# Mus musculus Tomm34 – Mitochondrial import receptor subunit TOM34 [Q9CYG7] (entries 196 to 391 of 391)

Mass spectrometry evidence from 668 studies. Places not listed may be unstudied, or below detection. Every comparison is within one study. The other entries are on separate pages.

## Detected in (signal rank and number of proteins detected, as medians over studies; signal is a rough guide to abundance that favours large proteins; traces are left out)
* heart left ventricle — no. 1800 of 5000 (3 studies, 1100 to 1800)
* abscess interface (Mus musculus with Staphylococcus aureus) — no. 1200 of 2200 (1 study)
* lung tumor-derived cells — no. 1200 of 2000 (1 study)
* osteoclasts — no. 1500 of 3400 (1 study)
* hepatocytes — no. 2200 of 7100 (2 studies, 2000 to 2300)
* brain — no. 1900 of 5400 (37 studies, middle half 1700 to 2200)
* pancreatic cancer cells — no. 2200 of 7100 (1 study)
* forebrain — no. 2300 of 7600 (1 study)
* renal proximal tubule cells — no. 1200 of 2000 (1 study)
* skin — no. 2000 of 5500 (2 studies, 1400 to 2500)
* right atrium — no. 2000 of 5500 (2 studies, 1700 to 2200)
* colon — no. 2100 of 6100 (6 studies, 1700 to 3000)
* N9 microglia — no. 2100 of 6300 (1 study)
* jejunum — no. 2200 of 6700 (2 studies, 1600 to 2800)
* 3T3-L1 adipocytes — no. 1500 of 3000 (1 study)
* cortical cultures (Mus musculus with Human alphaherpesvirus 1) — no. 1700 of 4100 (1 study)
* liver-recruited macrophages — no. 1800 of 4600 (1 study)
* primary myoblasts — no. 1900 of 5000 (2 studies, 1100 to 2800)
* sperm — no. 1800 of 4600 (2 studies, 1300 to 2400)
* lung neutrophils — no. 1700 of 4000 (2 studies, 1200 to 2300)
* left atrium — no. 2000 of 5300 (2 studies, 1700 to 2300)
* soleus muscle — no. 1900 of 4800 (5 studies, 1200 to 2200)
* monocytic MDSCs — no. 1200 of 1900 (1 study)
* podocytes — no. 2400 of 7400 (1 study)
* ventral tegmental area — no. 1600 of 3200 (1 study)
* cortico-hippocampal neurons — no. 1700 of 3800 (1 study)
* bone marrow neutrophils — no. 1800 of 4000 (3 studies, 1000 to 2200)
* subcutaneous adipose tissue — no. 2200 of 6200 (2 studies, 2200 to 2300)
* quadriceps muscle — no. 1900 of 4200 (2 studies, 1600 to 2100)
* bone marrow — no. 1900 of 4400 (4 studies, 1400 to 2400)
* reticulocytes — no. 1400 of 2500 (1 study)
* forebrain excitatory neurons — no. 2000 of 4700 (1 study)
* colon (Mus musculus with Citrobacter rodentium) — no. 2000 of 4700 (1 study)
* NCU10K cells — no. 1800 of 3600 (1 study)
* bone marrow-derived dendritic cells (Mus musculus with Murine coronavirus) — no. 1500 of 2600 (1 study)
* dorsal root ganglion macrophages — no. 1300 of 1900 (1 study)
* prostate — no. 1700 of 3100 (2 studies, 1600 to 1800)
* neural retina — no. 2400 of 6200 (2 studies, 2200 to 2600)
* Hoxb8-FL cells — no. 1600 of 2600 (1 study)
* cerebellum — no. 2400 of 6000 (7 studies, 1600 to 3700)
* Paneth cells (Mus musculus with Salmonella enterica) — no. 2100 of 4600 (1 study)
* sublingual gland — no. 1900 of 3900 (1 study)
* spinal cord neural stem cells — no. 2300 of 5400 (1 study)
* colon epithelial cells — no. 2600 of 6800 (3 studies, 660 to 2600)
* CT26 cells — no. 1400 of 2100 (1 study)
* NSC-34 cells — no. 2500 of 6300 (1 study)
* brain endothelial cells — no. 2100 of 4300 (5 studies, 1600 to 2600)
* right ventricle — no. 2200 of 4900 (3 studies, 2000 to 2600)
* lung — no. 2400 of 5800 (17 studies, middle half 2200 to 2800)
* KP-1 cells — no. 1900 of 3600 (1 study)
* stomach — no. 2800 of 7700 (3 studies, 2700 to 3200)
* left ventricle — no. 2200 of 4900 (4 studies, 2100 to 2400)
* liver sinusoidal endothelial cells — no. 2600 of 6500 (1 study)
* bone marrow-derived macrophages (Mus musculus with Mycobacterium avium) — no. 1500 of 2100 (1 study)
* kidney glomerulus — no. 3000 of 8800 (1 study)
* rectus femoris muscle — no. 1700 of 2700 (1 study)
* retina — no. 2200 of 4500 (10 studies, middle half 2000 to 2700)
* ileum — no. 2500 of 6100 (1 study)
* C2C12 myotubes — no. 2000 of 3800 (3 studies, 740 to 3400)
* distal colon — no. 2600 of 6000 (1 study)
* intestinal crypts — no. 2100 of 4100 (1 study)
* kidney tubules — no. 2600 of 6100 (2 studies, 2300 to 2800)
* aortic root — no. 1600 of 2400 (1 study)
* Paneth cells — no. 2300 of 4600 (1 study)
* tibialis anterior muscle — no. 1900 of 3000 (1 study)
* cortical GFP-negative cells — no. 2100 of 3900 (2 studies, 1900 to 2400)
* cecum — no. 2200 of 4200 (1 study)
* proximal colon — no. 2600 of 5900 (1 study)
* reprogrammed hepatocytes — no. 2100 of 3800 (1 study)
* epididymal white adipose tissue — no. 2600 of 5500 (4 studies, 1700 to 3400)
* heart — no. 2300 of 4300 (20 studies, middle half 1900 to 2500)
* glomerulus — no. 2700 of 6100 (3 studies, 1800 to 2800)
* kidney — no. 2800 of 6300 (14 studies, middle half 2300 to 3100)
* cortical astrocytes — no. 2900 of 6500 (1 study)
* gastrocnemius muscle — no. 2200 of 3800 (4 studies, 1800 to 2300)
* liver — no. 2700 of 5500 (54 studies, middle half 2300 to 3200)
* intestinal epithelial cells — no. 3100 of 7300 (1 study)
* primary hepatocytes — no. 2500 of 4900 (2 studies, 2100 to 3000)
* granulosa cells — no. 2100 of 3200 (1 study)
* pancreas — no. 3100 of 7400 (2 studies, 3000 to 3300)
* nucleus accumbens — no. 2700 of 5400 (1 study)
* liver endothelial cells — no. 2400 of 4100 (1 study)
* submandibular gland — no. 2300 of 3900 (1 study)
* cardiomyocytes — no. 2900 of 5800 (2 studies, 2400 to 3500)
* blood basophils — no. 2400 of 3700 (1 study)
* tendon — no. 2400 of 3600 (1 study)
* small intestine epithelium — no. 2600 of 4200 (2 studies, 2100 to 3000)
* hippocampal graft (Homo sapiens with Mus musculus) — no. 3600 of 7600 (1 study)
* large intestine — no. 3600 of 7300 (1 study)
* alveolar type 2 cells — no. 2600 of 3700 (1 study)
* subcutaneous white adipose tissue — no. 3400 of 6100 (3 studies, 2400 to 3600)
* brown adipose tissue — no. 3200 of 5300 (6 studies, 2100 to 3700)
* small intestine — no. 3500 of 6000 (2 studies, 2300 to 4700)
* colon epithelium (Mus musculus with Citrobacter rodentium) — no. 3600 of 6300 (1 study)
* adipose tissue — no. 3800 of 6500 (1 study)
* gonadal adipose tissue — no. 4100 of 6400 (1 study)
* mammary xenograft tumor (Homo sapiens with Mus musculus) — no. 5500 of 8100 (1 study)

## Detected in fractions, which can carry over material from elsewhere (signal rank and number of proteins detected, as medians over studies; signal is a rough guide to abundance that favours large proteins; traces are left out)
* stem cells, chromatin — no. 470 of 4300 (1 study)
* RAW264.7 cells, phagosomes — no. 430 of 2800 (1 study)
* epiblast stem cells, chromatin — no. 580 of 4000 (1 study)
* bone marrow-derived dendritic cells, phagosomes — no. 470 of 2300 (1 study)
* testis, 80S ribosomes — no. 370 of 1400 (1 study)
* mesothelial cells, cytosol — no. 660 of 4200 (1 study)
* MC38 cells, culture medium — no. 480 of 1800 (1 study)
* E0771 LM2 cells, plasma membrane — no. 670 of 3300 (1 study)
* blood plasma, extracellular vesicles — no. 460 of 1500 (1 study)
* hippocampus, cytosol — no. 1100 of 7800 (1 study)
* embryonic stem cells, cytosol — no. 690 of 3300 (1 study)
* MH-S cells, extracellular vesicles — no. 790 of 4300 (1 study)
* C2C12 cells, cytoplasm — no. 1000 of 6900 (1 study)
* embryonic stem cells, nucleus — no. 810 of 4200 (1 study)
* bone marrow, cytoplasm — no. 1200 of 7300 (1 study)
* early differentiated embryonic stem cells, chromatin — no. 960 of 4200 (1 study)
* hepatic stellate cells, cytosol — no. 850 of 3100 (1 study)
* embryonic stem cells, chromatin — no. 1200 of 5700 (2 studies, 1000 to 1300)
* small intestinal epithelial cells, cytosol — no. 1200 of 4900 (1 study)
* T-cell blasts, T-cell immunological synaptosomes — no. 950 of 3300 (1 study)
* cortical neuron neurites, neurites — no. 1200 of 4500 (1 study)
* cortical neuron soma, soma — no. 1400 of 5800 (1 study)
* cerebral cortex, cytosol — no. 1700 of 8200 (1 study)
* mesothelial cells, membranes — no. 1400 of 6000 (1 study)
* bone marrow neutrophils, neutrophil extracellular traps — no. 1300 of 4600 (1 study)
* brain microvessels, microvascular fragments — no. 2300 of 9100 (1 study)

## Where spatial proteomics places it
* cytoplasm — liver

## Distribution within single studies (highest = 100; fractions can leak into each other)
* metaphase II oocytes 100, 2-cell embryo 94, germinal vesicle oocytes 94, 1-cell embryo 92, down to blastocyst 25
* spleen 100, thymus 69, lung 27
* 4-cell embryo 100, late 2-cell embryo 97, late 1-cell embryo 90, 8-cell embryo 84, down to blastocyst 27
* BV-2 cells 100, cultured microglia 58, microglia 39
* brain 100, liver 54, kidney 52
* brain 100, spleen 98, small intestine 76, bone marrow 75, down to kidney 30
* dorsal root ganglion 100, sciatic nerve 63, paw skin 58, dorsal spinal cord 34
* septum 100, hippocampus 84, striatum 65, frontal cortex 61, down to olfactory bulb 42
* fractions of 4T1 cells: large extracellular vesicles 100, 2800 g pellet 64, small extracellular vesicles 53, blebbisomes 51, down to motile vesicles 7

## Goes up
* Lactobacillus reuteri lysate vs untreated, day 8 of differentiation — 3T3-L1 adipocytes differentiated in culture — 3.3x (n=4)
* DSS colitis day 10 vs healthy — decellularized extracellular matrix of colon from mice — 1.6x (n=5)
* day 3 vs day 0 of reprogramming, wild-type — mouse embryonic fibroblasts and early iPSC colonies during reprogramming with Yamanaka factors — 2.2x (n=3)
* day 3 vs day 0 of reprogramming, CYLD-deficient — mouse embryonic fibroblasts and early iPSC colonies during reprogramming with Yamanaka factors — 2x (n=3)
* advanced NASH (fibrotic) vs normal — liver of mice — 1.5x (n=8)
* hepatocyte-specific Atg7 knockout vs control — cytoplasmic fraction of livers from 3-month-old C57BL/6 mice — 1.9x
* IL-4 vs untreated — cultured primary mouse mast cells — 1.6x (n=4)
* monocytic MDSC vs TAM — purified monocytic myeloid-derived suppressor cells differentiated ex vivo from bone marrow of C57BL/6 mice vs ex vivo differentiated bone marrow-derived myeloid cells of C57BL/6 mice cultured in B16F0-MCSF conditioned medium — 3.7x (n=3)
* valinomycin with oleic acid vs valinomycin alone — mouse NIH-3T3 fibroblasts — 7.1x (n=3)
* postnatal day 15 vs day 10 — oocytes isolated from mouse ovaries — 1.7x (n=6)
* 24 h 2D culture of primary hepatocytes vs whole liver — primary hepatocytes isolated from liver of adult male C57BL/6NTac mice and 2D-cultured vs liver of adult male C57BL/6NTac mice — 3.4x (n=8)
* heat stress vs control — mouse RAW264.7 macrophage cells — 1.8x (n=3)
* Pkp2 conditional knockout vs control — right ventricle of mice — 1.3x (n=5)
* 14-week-old vs 4-week-old females — sciatic nerve of C57BL/6J mice — 1.5x (n=3)
* p300/CBP double knockout (day 5) vs wild type — tibialis anterior skeletal muscle of adult mice — 1.7x (n=3)
* old vs young — back skin of mice — 1.6x (n=4)

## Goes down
* blastocyst vs full-grown oocyte — blastocysts from C57BL/6J female x PWK/PhJ male mice, cultured in vitro from 8-cell embryos vs full-grown oocytes of C57BL/6J female mice — 7.3x (n=2)
* Zbed6 knockout vs wild type — C2C12 mouse myoblast cells — 1.5x
* sorafenib vs DMSO — C2C12 mouse myotubes — 1.7x (n=3)
* CRM12 C. rodentium-attached cells (6 dpi) vs uninfected — EpCAM+ colonic epithelial cells sorted from distal colon of C57BL/6 mice — 1.3x (n=3)
* CYLD-deficient vs wild-type, day 3 of reprogramming — mouse embryonic fibroblasts and early iPSC colonies during reprogramming with Yamanaka factors — 1.6x (n=3)
* CYLD-deficient vs wild-type, day 4 of reprogramming — mouse embryonic fibroblasts and early iPSC colonies during reprogramming with Yamanaka factors — 1.8x (n=3)
* Lonp1 siRNA knockdown (48 h) vs non-targeting siRNA — immortalized mouse embryonic fibroblasts — 2x (n=3)
* Clpp knockout plus Lonp1 knockdown vs control — immortalized mouse embryonic fibroblasts — 2.2x (n=3)
* Lonp1 siRNA knockdown vs non-targeting siRNA, both in Clpp knockout cells — immortalized mouse embryonic fibroblasts — 1.7x (n=3)
* COX10 knockout vs wild type — gastrocnemius muscle of adult male mice — 1.6x (n=3)
* 96 h vs 0 h — mouse embryonic stem cell-derived gastruloids — 1.5x (n=3)
* 120 h vs 0 h — mouse embryonic stem cell-derived gastruloids — 2.1x (n=3)
* Ssbp1 knockout vs control — ultrapure mitochondria isolated from hearts of 17-week-old mice — 1.7x (n=5)
* differentiated enterocyte-like state (Wnt inhibition with IWP-2) vs crypt-like state (Wnt stimulation with CHIR99021) — mini-gut organoids grown from mouse Lgr5+ intestinal stem cells in Matrigel — 1.6x (n=3)
* differentiated (Wnt inhibition, IWP-2) vs crypt-like (Wnt stimulation, CHIR99021) — mini-gut organoids grown in Matrigel from mouse Lgr5+ intestinal stem cells — 1.6x (n=3)
* IMT vs vehicle, both on a chow diet — ultrapure mitochondria isolated from liver of adult male C57BL/6N mice on a chow diet — 2.1x (n=3)
* 32 °C vs 37 °C, both in 350 mOsm/l medium — quiescent primary lung fibroblasts from mice, grown to confluence in culture — 1.5x (n=2)
* 8F mini-oocytes (day 21) vs in vivo fully grown oocytes — oocyte-like cells (mini-oocytes) induced in culture from mouse embryonic stem cells vs fully grown oocytes collected from ovaries of mice — 1.6x (n=3)
* E15.5 vs E14 — neocortex lysate of CD-1 mice — 1.6x (n=3)
* zygotene vs leptotene spermatocytes — sorted male germ cells from mouse testis — 1.6x (n=3)
* human aromatase overexpression (AROM+) vs wild type — testis of 11-month-old male mice — 1.6x (n=3)

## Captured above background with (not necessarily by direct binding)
* 10 µM sterculic acid vs vehicle, no LPS — streptavidin pull-downs of biotin-tetrazine clicked proteins from mouse DC2.4 dendritic cells — 2.8x (n=3)
* 10 µM sterculic acid vs vehicle, both after 100 ng/mL LPS for 24 h — streptavidin pull-downs of biotin-tetrazine clicked proteins from mouse DC2.4 dendritic cells — 2.6x (n=3)

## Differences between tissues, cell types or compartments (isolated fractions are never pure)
* MoVes vs small EVs — extracellular vesicles from mouse 4T1 breast cancer cells — 6.4x lower (n=3)
* MoVes vs large EVs — extracellular vesicles from mouse 4T1 breast cancer cells — 16x lower (n=3)
* isolated brain endothelial cells vs full brain tissue — Mus musculus — 1.8x lower (n=4)
* GFP-positive interneurons vs GFP-negative cells, both sham — Mus musculus — 1.8x lower (n=6)
* dentate gyrus granule cells vs CA pyramidal cells — Mus musculus — 2.8x lower (n=2)
* dorsal spinal cord vs dorsal root ganglia — Mus musculus — 2.8x lower (n=6)
* BFP-positive vs reporter-negative cells — FACS-sorted cells from mouse embryonic stem cell-derived gastruloids — 1.8x higher (n=3)
* kidney vs brain — Mus musculus — 1.9x lower (n=2)
* liver vs brain — Mus musculus — 1.9x lower (n=2)
* lung vs kidney — Mus musculus — quantified only in lung (n=3)
* sorted mast cells vs total peritoneal exudate cells — Mus musculus — 1.6x lower (n=6)
* pDC vs cDC1 — Mus musculus — 1.8x lower (n=4)
* epithelial cell-enriched fraction vs whole jejunum tissue — Mus musculus — 1.5x lower (n=9)
* TIS vs parental cell lysate — Mus musculus T-cell blasts — 2.8x higher (n=3)
* tendon vs muscle-tendon junction — soleus muscle of mice, dissected into parts — 2x lower (n=4)
* thymus vs spleen — Mus musculus — 1.6x lower (n=3)

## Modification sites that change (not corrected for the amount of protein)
* S186 phosphorylation (Q9CYG7): dexamethasone vs untreated, both insulin-stimulated — mouse 3T3-L1 adipocytes differentiated in culture — 1.6x lower (n=4)
* S186 phosphorylation (Q9CYG7): dexamethasone vs untreated, both unstimulated — mouse 3T3-L1 adipocytes differentiated in culture — 1.5x lower (n=4)
* S186 phosphorylation (Q9CYG7): TNF vs untreated, both unstimulated — mouse 3T3-L1 adipocytes differentiated in culture — 1.6x higher (n=4)
* S186 phosphorylation (Q9CYG7): 72 h of epiblast-like cell induction vs untreated — mouse embryonic stem cells (E14TG2a) differentiated towards epiblast-like cells — 5.3x higher (n=4)
* S186 phosphorylation (Q9CYG7): pilocarpine-induced status epilepticus vs mock treatment, both 4 h after, diazepam given to both — hippocampus of adult male C57BL/6N mice — 1.5x higher (n=4)
* S186 phosphorylation (Q9CYG7): pilocarpine-induced status epilepticus vs mock treatment, both 24 h after, diazepam given to both — hippocampus of adult male C57BL/6N mice — 1.3x higher (n=4)
* S8 phosphorylation (Q9CYG7): HBSS starvation (1 h) vs fed DMEM, in ULK1-re-expressing cells — ULK1/ULK2 double knockout mouse embryonic fibroblasts — 1.7x higher (n=5)
* Y105 phosphotyrosine (Q9CYG7): Fgfr2 lacking exon 18 vs full-length Fgfr2 — mouse NMuMG mammary epithelial cells stably expressing the indicated construct — 1.9x higher (n=3)